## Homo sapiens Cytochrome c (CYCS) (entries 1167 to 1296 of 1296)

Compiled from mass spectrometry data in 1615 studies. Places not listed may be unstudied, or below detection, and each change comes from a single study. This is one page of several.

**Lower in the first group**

• day 70 vs day 0 of differentiation, in human cerebral organoids derived from stem cells: 1.8× (n=4)
• day 120 vs day 0 of differentiation, in human cerebral organoids derived from stem cells: 2.3× (n=4)
• 1% blood spike-in vs no blood, in cerebrospinal fluid from human donors: 3.8× (n=4)
• colorectal cancer vs adenoma, in colorectal carcinoma tissue vs colorectal adenoma tissue: 1.6× (n=30)
• cortical organoids (IDMA medium) vs undifferentiated iPSCs, in 10-week cortical organoids differentiated from human induced pluripotent stem cells vs human induced pluripotent stem cells (UCLiOO017-A-1 line): 3.2× (n=3)
• cortical organoids (BrainPhys medium) vs undifferentiated iPSCs, in 10-week cortical organoids differentiated from human induced pluripotent stem cells vs human induced pluripotent stem cells (UCLiOO017-A-1 line): 3.2× (n=3)
• Toxoplasma gondii infection vs uninfected, in cultured human cells: 1.6× (n=6)
• 30 days of differentiation vs undifferentiated stem cells, in human neocortex-derived neuroepithelial stem cell cultures: 2× (n=3)
• 60 days of differentiation vs undifferentiated stem cells, in human neocortex-derived neuroepithelial stem cell cultures: 2× (n=3)
• 90 days of differentiation vs undifferentiated stem cells, in human neocortex-derived neuroepithelial stem cell cultures: 1.7× (n=3)
• embryoid bodies vs iPSCs, in embryoid bodies differentiated from human hi12 iPSCs vs human hi12 induced pluripotent stem cells: 2.1× (n=3)
• embryoid body differentiation vs undifferentiated stem cells, in embryoid bodies differentiated from human H9 embryonic stem cells vs human H9 embryonic stem cells: 1.5× (n=3)
• embryoid body differentiation vs undifferentiated stem cells, in embryoid bodies differentiated from human HS980 embryonic stem cells vs human HS980 embryonic stem cells: 1.8× (n=3)
• auranofin vs untreated control, in human HCT116 colorectal carcinoma cells: 1.6× (n=3)
• 20 µM berberine vs DMSO control, in human HCT116 colon cancer cells: 2.5× (n=3, technical repeats)
• 40 µM berberine vs DMSO control, in human HCT116 colon cancer cells: 2.4× (n=3, technical repeats)
• chronic heat stress 39 °C for 4 days vs 37 °C, wild type, in human HEK293T cells: 1.5× (n=3)
• chronic heat stress 39 °C for 4 days vs 37 °C, Hsp90α knockout, in human HEK293T cells: 1.8× (n=3)
• chronic heat stress 39 °C for 4 days vs 37 °C, Hsp90β knockout, in human HEK293T cells: 1.6× (n=3)
• TSPAN3 overexpression vs CD63 overexpression, in extracellular vesicles from human HEK-293T cells: 2.3× (n=3)
• middle-dose deoxynivalenol vs DMSO vehicle, in differentiated human HepaRG hepatocyte-like cells: 1.5× (n=4)
• day 12 of hepatogenic differentiation vs day 0 undifferentiated, in human induced pluripotent stem cells undergoing hepatogenic differentiation: 1.6× (n=4)
• HNF4A DNA-binding domain deletion vs wild type, at day 9, in hepatic progenitor cells (day 9 of differentiation) derived from human embryonic stem cells: 1.6× (n=4)
• HNF4A DNA-binding domain deletion vs wild type, at day 16, in immature hepatocytes (day 16 of differentiation) derived from human embryonic stem cells: 1.7× (n=4)
• day 14 of neuronal induction vs undifferentiated iPSCs, in human iPSC-derived cells carrying doxycycline-inducible NGN2, cultured feeder-free: 1.5× (n=3)
• Crohn's disease vs healthy control, in intestinal biopsies (ileum or colon) from newly diagnosed, treatment-naive patients and healthy controls: 1.6× (n=67)
• day 7 of differentiation vs day 0 iPSCs, in human Ff-I01 iPSCs differentiated into hepatocyte-like cells in 2D culture: 1.7× (n=3)
• day 9 of differentiation vs day 0 iPSCs, in human Ff-I01 iPSCs differentiated into hepatocyte-like cells in 2D culture: 1.8× (n=3)
• day 11 of differentiation vs day 0 iPSCs, in human Ff-I01 iPSCs differentiated into hepatocyte-like cells in 2D culture: 2× (n=3)
• day 13 of differentiation vs day 0 iPSCs, in human Ff-I01 iPSCs differentiated into hepatocyte-like cells in 2D culture: 1.4× (n=3)
• MYLIP knockdown vs non-targeting control, in lysosomes isolated by Lyso-IP from human K562 CRISPRi cells (total lysosomal extract): 1.4× (n=3)
• ATP6V1E1 knockdown vs non-targeting control, in lysosomes isolated by Lyso-IP from human K562 CRISPRi cells (total lysosomal extract): 1.3× (n=3)
• diabetic kidney disease vs non-diseased kidney, in formalin-fixed paraffin-embedded kidney explant tissue from humans: 2.1× (n=5)
• differentiation day 3 (72 h) vs proliferating myoblasts (day -1), in immortalized human KM155C25 skeletal muscle satellite cells: 1.4× (n=3)
• differentiation day 4 (96 h) vs proliferating myoblasts (day -1), in immortalized human KM155C25 skeletal muscle satellite cells: 1.3× (n=3)
• free fatty acids vs normal medium, in 3D primary human hepatocyte liver spheroids: 1.3× (n=6)
• apalutamide-resistant vs parental, in human LNCaP prostate cancer cells grown as 3D organoids in matrix: 2.8× (n=4)
• TR-57 (150 nM, 48 h) vs DMSO vehicle, in human MDA-MB-231 triple-negative breast cancer cells: 1.8× (n=11)
• MDA-MB-231 triple-negative breast cancer cells vs non-tumorigenic MCF-10A cells, in human MDA-MB-231 breast cancer cells vs human MCF-10A breast epithelial cells: 1.7× (n=9)
• pomalidomide (24 h) vs DMSO, in human MM.1S multiple myeloma cells: 1.5× (n=2)
• YKL-06-102 (24 h) vs DMSO, in human MM.1S multiple myeloma cells: 1.5× (n=2)
• 10 nM crenolanib plus 50 nM HPI-1 vs DMSO control, in extracellular vesicles secreted by human MOLM-14 acute myeloid leukemia cells: 1.3× (n=3)
• ONECUT2 induction with doxycycline vs uninduced, in human NCI-H510 small cell lung cancer cells with doxycycline-inducible ONECUT2: 1.8× (n=4)
• KANSL2 overexpression vs empty-vector control, in human NCI-H929 multiple myeloma cells: 1.6× (n=4)
• neural progenitor cells vs pluripotent stem cells, in neural progenitor cells differentiated from human induced pluripotent stem cells vs human induced pluripotent stem cells: 3.2× (n=6)
• day 21 neural stem cells vs day 0 iPSCs, in 3D neural stem cell spheroids derived from human SBAD2 iPSCs by neural induction vs human SBAD2 induced pluripotent stem cells: quantified only in hiPSC D0 (n=5)
• ALAS1 sgRNA vs scrambled sgRNA, 4 days after doxycycline, in human OCI-AML3 acute myeloid leukemia cells with doxycycline-induced sgRNA expression: 2.1× (n=4)
• ALAS1 sgRNA vs scrambled sgRNA, 6 days after doxycycline, in human OCI-AML3 acute myeloid leukemia cells with doxycycline-induced sgRNA expression: 3× (n=4)
• pancreatoblastoma vs normal, in formalin-fixed paraffin-embedded pancreas tissue from people: 1.6× (n=9)
• day 8 vs day 0 of neuronal induction, 3D culture, in human ReNcell neural stem cells differentiated into neurons: 2× (n=2)
• day 18 vs day 0 of neuronal induction, 3D culture, in human ReNcell neural stem cells differentiated into neurons: 2.4× (n=2)
• 48 h after enzymatic dissociation vs undissociated monolayer, in human induced pluripotent stem cell-derived retinal pigment epithelium monolayers: 1.3× (n=3)
• heterozygous USP7 knockout vs wild type, undifferentiated, in human SH-SY5Y neuroblastoma cells: 1.6× (n=3)
• 2 days after wounding vs 1 day after wounding, in full-thickness skin biopsies from leg wounds of healthy older adults: 2× (n=14)
• 7 days after wounding vs 1 day after wounding, in full-thickness skin biopsies from leg wounds of healthy older adults: 1.5× (n=14)
• periprosthetic joint infection vs non-infectious arthroplasty failure, in sonicate fluid from arthroplasty components removed at revision surgery from people: 1.8× (n=24)
• 8 days vs 0 min of differentiation, in human pluripotent stem cells differentiating into cerebral organoids: 1.4× (n=4)
• Semliki Forest virus infection vs mock, in human THP-1 cells: 1.7× (n=4)
• M1 polarisation (IFN-γ and LPS) vs unpolarised M0, in serum-free conditioned medium from PMA-differentiated human THP-1 macrophages: 1.5× (n=3)
• U266 EVs vs MM.1s EVs, in extracellular vesicles from human U266 multiple myeloma cells vs extracellular vesicles from human MM.1s multiple myeloma cells: 14× (n=3)
• TNF plus Smac mimetic plus IDN-6556 (7 h) vs untreated, in culture supernatant of human U937 cells: 2.3× (n=4)
• IDN-6556 added to TNF plus Smac mimetic (7 h), in culture supernatant of human U937 cells: 3× (n=4)
• TBXT-inhibiting DARPin D4 vs control DARPin E3_5, both with non-targeting sgRNA, in human UM-Chor1 chordoma cells expressing Cas9: 2.9× (n=3)

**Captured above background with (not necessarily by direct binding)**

• FLAG-AK2 pull-down vs empty vector pull-down, both SDA crosslinked in cells, in anti-FLAG pull-downs from human 293 cells transfected with FLAG-AK2 vs anti-FLAG pull-downs from human 293 cells transfected with empty vector: 3.8× (n=3)
• wild-type KRAS PhastID pull-down vs no-bait control, in PhastID proximity-labeling streptavidin pull-downs from human A549 cells: 18× (n=3)
• KRAS G12C PhastID pull-down vs no-bait control, in PhastID proximity-labeling streptavidin pull-downs from human A549 cells: 10× (n=3)
• KRAS G12D PhastID pull-down vs no-bait control, in PhastID proximity-labeling streptavidin pull-downs from human A549 cells: 7.4× (n=3)
• KRAS G12V PhastID pull-down vs no-bait control, in PhastID proximity-labeling streptavidin pull-downs from human A549 cells: 6.8× (n=3)
• 6psHA pull-down vs biotin alone, in pull-downs with NeutrAvidin beads from lysates of human bone marrow stromal cells: 2× (n=5)
• COA7-Flag pull-down vs wild-type control pull-down, galactose medium, in anti-FLAG pull-downs from DSP cross-linked human cultured cells: 5.1× (n=3)
• PHB2-BirA*-Flag pull-down vs BirA*-Flag alone, in streptavidin pull-downs from human cultured cells expressing BirA*-Flag fusions: 4.3× (n=3)
• x-alk-IAA probe with UV vs DMSO vehicle, in neutravidin pull-downs of clicked probe-labeled proteins from human epithelial cancer cells: 2.6× (n=4)
• STG-p62 pull-down vs p62 knockout pull-down, in GFP-Trap pull-downs from the membranous fraction of human Hap1 cells: 2.7× (n=3)
• FLAG-TOM20 pull-down vs control pull-down, in anti-FLAG pull-downs of mitochondria from human HEK293 Flp-In T-REx cells: 4.4× (n=4)
• anti-SSBP1 antibody vs control IgG, in antibody-guided proximity-labeling pull-downs from human HEK293T cells: 5.2× (n=3)
• TOMM22-FLAG pull-down vs empty vector pull-down, both after tBu-PhoX crosslinking, in anti-FLAG pull-downs from mitochondria of human HEK293T cells: 4.4× (n=5)
• AFG3L2-His pull-down vs cells without His-tagged bait, in anti-His pull-downs from human HEK293T Flp-In T-REx cells after DSP cross-linking and digitonin lysis: 9.3× (n=4)
• AFG3L2 E408Q-His pull-down vs cells without His-tagged bait, in anti-His pull-downs from human HEK293T Flp-In T-REx cells after DSP cross-linking and digitonin lysis: 7.2× (n=4)
• 673A-Ald probe pull-down vs DMSO no-probe control, in streptavidin pull-downs from human cells with doxycycline-induced NRAS Q61R expression after 14 days of senescence induction: 3.6× (n=4)
• surface biotinylation pull-down vs non-biotinylated control, in KMT2A-rearranged B-cell precursor acute lymphoblastic leukemia patient-derived xenograft cells isolated from spleens of NSG mice: quantified only in Biotinylated (n=11)
• PP-2 probe (5 µM) vs null probe (20 µM), in biotin-azide Neutravidin pull-downs of photo-crosslinked probe-labelled proteins from human SJSA-1 cells: 4.2× (n=4)
• probe PP-2 vs parent compound without probe, in biotin-neutravidin enrichments of photo-crosslinked, clicked proteins from human SJSA-1 osteosarcoma cells: 4× (n=4)
• RNF4-TULIP2 pull-down vs RNF4-TULIP2-ΔGG pull-down, in Ni-NTA pull-downs of RNF4-TULIP2 constructs from human U2OS cells: 3× (n=2)

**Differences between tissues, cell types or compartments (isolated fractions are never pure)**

• embryonal carcinoma cells vs foreskin fibroblasts, in Homo sapiens: 2.2× higher (n=3)
• heparin cation exchange peak vs protein extract, in guanidine-HCl extracts of thoracic aortic aneurysm tissue from patients: 3.9× higher (n=4)
• density fraction 4 (endo-lysosomal-enriched EVs) vs fraction 1 (plasma membrane-enriched EVs), in extracellular vesicles isolated by density gradient from postmortem brain tissue of individuals with Alzheimer's disease: 2.5× lower (n=8)
• membrane/organelle fraction vs cytosol, resting cells, in Homo sapiens CD4+ T cells: 12× higher (n=3)
• artery vs adjacent parenchyma, non-demented control, in Homo sapiens: 1.9× lower (n=4)
• isolated cerebral vessels vs bulk cortical tissue, in cortical brain tissue of healthy adult humans: 3.3× lower (n=4)
• extracellular vesicles vs input CSF, in Homo sapiens cerebrospinal fluid: 3.8× lower (n=2, technical repeats)
• nucleus vs cytoplasm in mock-infected cells, in Homo sapiens cultured cells: 2.7× lower (n=4)
• embryonic stem cells vs foreskin fibroblasts, in Homo sapiens: 2.2× higher (n=3)
• fibroblasts vs embryonic stem cells, in Homo sapiens: 1.6× lower (n=3)
• fibroblasts vs iPSCs, in Homo sapiens: 1.4× lower (n=3)
• foreskin fibroblasts vs H9 embryonic stem cells, in Homo sapiens: 2.1× lower (n=3)
• foreskin fibroblasts vs HS980 embryonic stem cells, in Homo sapiens: 2.5× lower (n=3)
• tumor cell regions vs cancer-associated fibroblast regions, in Homo sapiens: 2.2× higher (n=3)
• nuclear fraction vs cytoplasmic fraction, in Homo sapiens HEK293F cells: 4.6× lower (n=4)
• microsomes vs cell lysate, in human HEK293T cells expressing cleavable epitope-tagged REEP5: 1.9× lower (n=3)
• hepatic stellate cells vs hepatocytes, in Homo sapiens: 3.7× lower (n=3)
• HepG2 cells vs PH5CH hepatocytes, in Homo sapiens: 1.5× higher (n=3)
• HT-29 cells vs iPSCs, in Homo sapiens: 2.2× lower (n=3)
• hiPS cells vs HEK293 cells, both carrying inducible KRAB-dCas9, in Homo sapiens: 3.3× higher (n=3)
• 100,000 g pellet vs 10,000 g pellet, in extracellular vesicles from conditioned medium of human Jurkat cells: 6× lower (n=3)
• KURAMOCHI vs OVSAHO cells, in Homo sapiens: 3.4× lower (n=6)
• KURAMOCHI vs CAOV3 cells, in Homo sapiens: 1.5× lower (n=6)
• liver sinusoidal endothelial cells vs hepatocytes, in Homo sapiens: 2.1× lower (n=3)
• MCF-7 vs HEK293 cells, in Homo sapiens: 2.4× higher (n=3)
• MoVes vs small EVs, in extracellular vesicles from human MDA-MB-231 breast cancer cells: 120× higher (n=3)
• hSYN1::dTomato+ neurons vs SOX2::EGFP+ progenitors at day 40, in Homo sapiens: 1.7× higher (n=3)
• hSYN1::dTomato+ neurons vs SOX2::EGFP+ progenitors at day 60, in Homo sapiens: 2.4× higher (n=3)
• hSYN1::dTomato+ neurons vs SOX2::EGFP+ progenitors at day 90, in Homo sapiens: 2.5× higher (n=3)
• hSYN1::dTomato+ neurons vs SOX2::EGFP+ progenitors at day 120, in Homo sapiens: 1.9× higher (n=3)
• PC3 vs 22RV1 cells, both vehicle controls in full medium, in Homo sapiens: 1.9× lower (n=2)
• RKO cells vs iPSCs, in Homo sapiens: 1.5× lower (n=3)
• skull vs pelvis, in Homo sapiens: 1.6× lower (n=15)
• skull vs vertebra, in Homo sapiens: 1.5× lower (n=15)
• small extracellular vesicles vs cell lysate, in human SW480 colorectal cancer cells: 5.6× lower (n=3)
• large extracellular vesicles vs cell lysate, in human SW480 colorectal cancer cells: 2.8× lower (n=3)
• small membrane-bound remnants vs cell lysate, in human SW480 colorectal cancer cells: 8× lower (n=3)
• small extracellular vesicles vs cell lysate, in human SW620 colorectal cancer cells: 12× lower (n=3)
• large extracellular vesicles vs cell lysate, in human SW620 colorectal cancer cells: 3.2× lower (n=3)
• small membrane-bound remnants vs cell lysate, in human SW620 colorectal cancer cells: 6.2× lower (n=3)
• extracellular vesicles vs whole cell lysate, in Homo sapiens trophectoderm stem cells: 2.9× lower (n=6)
• white matter vs cortex in control brain, in laser-microdissected formalin-fixed post-mortem human brain tissue: 2.5× lower (n=3)

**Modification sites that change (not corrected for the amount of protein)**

• K100 acetylation (P99999): HDAC3 knockout with catalytically inactive HDAC3 vs wild type, in human HAP1 cells: 1.4× lower (n=3)
• K14 acetylation (P99999): MS-275 (3 µM, 24 h) vs untreated, in human HAP1 cells: 1.4× higher (n=3)
• K14 acetylation (P99999): HDAC3 knockout with catalytically inactive HDAC3 vs wild type, in human HAP1 cells: 2× higher (n=3)
• S48 phosphorylation (P99999): DYRK1A(WT)-SFB overexpression vs parental, in human RPE-1 retinal pigment epithelial cells: 2.1× higher (n=4)
• S48 phosphorylation (P99999): kinase-dead DYRK1A(K188R)-SFB vs wild-type DYRK1A-SFB overexpression, in human RPE-1 retinal pigment epithelial cells: 1.7× lower (n=4)